Equus caballus ALB Albumin

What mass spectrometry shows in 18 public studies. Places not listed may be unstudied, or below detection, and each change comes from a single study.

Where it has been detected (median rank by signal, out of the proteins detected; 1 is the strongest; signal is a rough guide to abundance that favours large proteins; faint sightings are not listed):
dental pulp  #1 of 880 (1 study)
right ventricle  #3 of 4600 (1 study)
right atrium  #3 of 3900 (2 studies, 1 to 5)
uterine fluid  #1 of 360 (1 study)
common digital extensor tendon  #5 of 3800 (1 study)
endometrium  #4 of 2000 (1 study)
left atrium  #5 of 3100 (3 studies, 2 to 9)
blood plasma  #1 of 110 (2 studies)
peritoneal fluid  #1 of 100 (1 study)
synovial fluid  #3 of 420 (2 studies, 1 to 5)
seminal plasma  #4 of 550 (1 study)
superficial digital flexor tendon  #12 of 4600 (1 study)
deep digital flexor tendon  #13 of 3900 (1 study)
left ventricle  #12 of 3600 (2 studies, 7 to 18)
articular cartilage  #20 of 3000 (1 study)
gluteal muscle  #19 of 310 (1 study)
blood serum  #7 of 23 (1 study)
yolk sac fluid  #240 of 660 (1 study)

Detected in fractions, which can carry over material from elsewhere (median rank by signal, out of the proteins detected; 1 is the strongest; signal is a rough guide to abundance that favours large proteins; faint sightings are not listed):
synovial fluid, depleted of abundant proteins  #2 of 280 (1 study)
superficial digital flexor tendon, interfascicular matrix  #4 of 370 (1 study)
blood plasma, depleted of abundant proteins  #10 of 930 (1 study)
superficial digital flexor tendon, fascicles  #6 of 230 (1 study)
uterine fluid, extracellular vesicles  #79 of 950 (1 study)

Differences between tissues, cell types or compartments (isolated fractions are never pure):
Equus caballus; deep digital flexor tendon vs common digital extensor tendon: 1.8-fold lower (n=19)
Equus caballus; superficial digital flexor tendon vs common digital extensor tendon: 1.6-fold lower (n=19)